**rpmC – Large ribosomal subunit protein uL29, Pseudomonas aeruginosa**

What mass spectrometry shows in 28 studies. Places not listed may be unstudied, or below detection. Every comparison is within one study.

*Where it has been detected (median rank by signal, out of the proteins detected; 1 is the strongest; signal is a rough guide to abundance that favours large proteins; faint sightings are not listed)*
* intracellular in epithelial cells (Pseudomonas aeruginosa with Homo sapiens); rank 75 of 4200 (1 study)
* cultured cells (Pseudomonas aeruginosa with Pseudomonas phage phiKZ); rank 160 of 3000 (2 studies, 96 to 220)
* cultured cells (Pseudomonas aeruginosa with Pseudomonas phage WCHPA-P1); rank 180 of 3400 (1 study)
* cultured cells; rank 340 of 2400 (19 studies, middle half 130 to 540)
* pellicle biofilm; rank 1000 of 1800 (1 study)

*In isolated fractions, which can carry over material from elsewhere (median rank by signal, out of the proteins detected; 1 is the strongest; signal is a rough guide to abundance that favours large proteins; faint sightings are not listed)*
* cultured cells, membranes; rank 18 of 2000 (2 studies, 10 to 26)
* cultured cells, soluble fraction; rank 20 of 2200 (1 study)
* cultured cells, extracellular vesicles; rank 28 of 1800 (1 study)

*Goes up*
* 10 µM D3 vs DMSO, in Pseudomonas aeruginosa PAO1 cells: 1.8x (n=4)

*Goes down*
* 6 h vs 1 h of growth, in Pseudomonas aeruginosa PA14 liquid cultures: 2.5x (n=4)
* 10 h vs 1 h of growth, in Pseudomonas aeruginosa PA14 liquid cultures: 2.7x (n=4)

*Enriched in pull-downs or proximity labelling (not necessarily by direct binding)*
* heme probe IW02 vs DMSO, in probe-labelled, biotin-enriched proteins from Pseudomonas aeruginosa PAO1 cells: 3.1x (n=4)
* DXPS-ABP 1 adduct pull-down vs biotin control, in pull-downs from Pseudomonas aeruginosa PAO1 lysate with immobilized DXPS-ABP 1 adducts: 2.5x (n=3, technical repeats)